== IRF7, Interferon regulatory factor 7 in Homo sapiens ==

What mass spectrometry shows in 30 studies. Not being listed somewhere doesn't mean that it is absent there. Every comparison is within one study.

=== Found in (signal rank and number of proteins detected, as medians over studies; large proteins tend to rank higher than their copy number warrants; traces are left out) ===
  lymphoma cell lines: no. 3700 of 9100 (1 study)
  HCT116 cells: no. 5100 of 11000 (1 study)
  JeKo-1 cells: no. 3700 of 5500 (1 study)

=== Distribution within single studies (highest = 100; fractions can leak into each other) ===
  MDA-MB-453 cells 100, MDA-MB-468 cells 20, SUM185PE cells 18, MDA-MB-231 cells 15, down to HCC1937 cells 8
  COG-LL-356h cells 100, CCRF-SB cells 77, COG-LL-355h cells 42, KOPN-8 cells 38, down to MOLT-4 cells 9

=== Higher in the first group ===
  influenza A virus infection (18 h) vs mock — human A549 cells — 7.2× (n=3)
  wild-type IFN-beta 10x vs mock — human A549 lung epithelial cells carrying an ISG15-promoter Renilla reporter (AIR cells) — quantified only in WT IFNb 10x (n=3)
  IFN-beta deltaS13 1x vs mock — human A549 lung epithelial cells carrying an ISG15-promoter Renilla reporter (AIR cells) — quantified only in dS13 IFNb 1x (n=3)
  IFN-beta deltaS13 10x vs mock — human A549 lung epithelial cells carrying an ISG15-promoter Renilla reporter (AIR cells) — quantified only in dS13 IFNb 10x (n=3)
  nsp15 H235A EndoU mutant vs wild-type SARS-CoV-2 (72 h) — human stem cell-derived lung alveolar type II epithelial cells — 2.7× (n=3)
  nsp15 K290A EndoU mutant vs wild-type SARS-CoV-2 (72 h) — human stem cell-derived lung alveolar type II epithelial cells — 2.4× (n=3)
  EBV infection (2 days) vs uninfected — primary B cells isolated from human peripheral blood and cultured — 3.9× (n=3)
  EBV infection (4 days) vs uninfected — primary B cells isolated from human peripheral blood and cultured — 3× (n=3)
  EBV infection (7 days) vs uninfected — primary B cells isolated from human peripheral blood and cultured — 3× (n=3)
  EBV infection (14 days) vs uninfected — primary B cells isolated from human peripheral blood and cultured — 2.9× (n=3)
  EBV infection (28 days) vs uninfected — primary B cells isolated from human peripheral blood and cultured — 2.6× (n=3)
  interferon gamma vs untreated — cultured human brain endothelial cells — quantified only in Brain IFNγ (n=3)
  ancestral SARS-CoV-2 (3 days) vs UV-inactivated ancestral virus — human Calu-3 lung adenocarcinoma cells — 2.1× (n=3)
  ancestral SARS-CoV-2 (3 days) vs not infected — human Calu-3 lung adenocarcinoma cells — 2× (n=3)
  alpha variant SARS-CoV-2 (3 days) vs not infected — human Calu-3 lung adenocarcinoma cells — 2× (n=3)
  ancestral SARS-CoV-2 (7 days) vs UV-inactivated ancestral virus — human Calu-3 lung adenocarcinoma cells — 1.3× (n=3); this study has 2 more such comparisons
  100 U interferon-beta vs vehicle at time point 6 — primary human CD4 T cells — 5.7× (n=4)
  1000 U interferon-beta vs vehicle at time point 6 — primary human CD4 T cells — 5.3× (n=4)
  100 U interferon-beta vs vehicle at time point 7 — primary human CD4 T cells — 7.5× (n=4)
  1000 U interferon-beta vs vehicle at time point 7 — primary human CD4 T cells — 6.9× (n=4)
  USP18 knockout vs wild type, both treated with IFN — human HAP1 cells — 2.5× (n=3)
  IFNα2a vs untreated, in USP18 knockout — human HAP1 cells — quantified only in KO + IFN (n=3)
  passage 0 vs day 17 of differentiation — human induced pluripotent stem cells differentiated into keratinocytes in culture — 2.9× (n=5)
  LPS (6 h) vs unstimulated — human iPSC-derived macrophages (KOLF2 line) differentiated in culture — 4.1× (n=3)
  CTL019 CAR-T cells (3 days) vs no CAR-T cells, non-targeting control — human JeKo-1 mantle cell lymphoma cells with CRISPR activation — 4.7× (n=3)
  erdafitinib-resistant vs parental — human JMSU1 bladder cancer cells — 1.9× (n=3)
  triciribine (24 h) vs DMSO (24 h) — human KASUMI-10 acute lymphoblastic leukemia cells — 1.3× (n=4)
  M1 polarization (LPS + IFN-gamma) vs M2 polarization (IL-4 + IL-13) — in vitro polarized macrophages derived from blood monocytes of healthy donors — quantified only in M1 macrophages (n=3)
  EZH2 inhibitor vs DMSO — human OCI-Ly8 diffuse large B cell lymphoma cells — 1.8× (n=4)
  DOT1L inhibitor plus EZH2 inhibitor vs DMSO — human OCI-Ly8 diffuse large B cell lymphoma cells — 2.9× (n=4)
  CTCF degradation by IAA (24 h) vs untreated — human SEM B-cell acute lymphoblastic leukemia cells carrying an auxin-inducible degron on CTCF — 1.7× (n=3)
  CTCF degradation by IAA (48 h) vs untreated — human SEM B-cell acute lymphoblastic leukemia cells carrying an auxin-inducible degron on CTCF — 1.6× (n=3)
  500 nM decitabine vs untreated — human SKOV3-IP1 ovarian cancer cells — quantified only in decitabine (n=3)
  interferon alpha (10 ng/mL, 16 h) vs untreated — human THP-1 monocytic cells — 2.7× (n=3)

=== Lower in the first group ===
  gefitinib-resistant HCC827/GR vs parental HCC827 — human HCC827 lung adenocarcinoma cells — quantified only in HCC827 parental (n=3)
  CB039 (24 h) vs DMSO — human HCT-116 colon cancer cells — quantified only in DMSO (n=4)
  CB093 (24 h) vs DMSO — human HCT-116 colon cancer cells — quantified only in DMSO (n=4)
  RNF19B activation vs non-targeting control — human JeKo-1 mantle cell lymphoma cells with CRISPR activation — 5.9× (n=3)
  co-culture with MDA-MB-231 cells (24 h, Transwell) vs culture alone — human MCF7 breast cancer cells — 1.3× (n=3)
  palbociclib (7 days) vs DMSO, in serum-containing medium — human MDA-MB-231 breast cancer cells — 1.9× (n=2)
  palbociclib (7 days) vs DMSO, serum-free medium for the last 24 h — human MDA-MB-231 breast cancer cells — 2.3× (n=3)
  compound T (48 h) vs DMSO — human PC3 cells — 2× (n=3)
  JNJ-64619178 plus indisulam (96 h) vs DMSO — human PSN1 pancreatic cancer cells — 1.7× (n=8)
  2% DMSO vs N2B27 medium without DMSO — human naive pluripotent stem cells differentiated in 2D culture toward trophectoderm — 1.5×

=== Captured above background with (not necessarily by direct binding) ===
  673A-MA probe pull-down vs DMSO no-probe control — streptavidin pull-downs from human cells with doxycycline-induced NRAS Q61R expression after 14 days of senescence induction — quantified only in 673A-MA probe (n=4)